Afzelechin

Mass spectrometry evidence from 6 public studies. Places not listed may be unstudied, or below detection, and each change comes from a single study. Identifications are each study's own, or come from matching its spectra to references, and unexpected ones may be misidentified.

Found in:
tea leaf (Camellia sinensis) | 2 studies
plant tissue (Arundina graminifolia) | 1 study
plant tissue (Begonia cucullata) | 1 study
plant tissue (Bergenia purpurascens) | 1 study
tea leaf (Camellia sinensis with Jasminum sambac) | 1 study
processed tea leaf (Camellia sinensis) | 1 study
plant tissue (Dioscorea bulbifera) | 1 study
mixed tissues (Ficus carica) | 1 study
fruit (Fragaria x ananassa) | 1 study
several tissues (Nephrolepis auriculata) | 1 study
tuber skin (Solanum tuberosum with Colletotrichum coccodes) | 1 study
tuber (Solanum tuberosum) | 1 study
root (Sorghum bicolor) | 1 study
plant tissue (Stemona japonica) | 1 study
mixed tissues (Taxus wallichiana) | 1 study
plant tissue (Vernicia fordii) | 1 study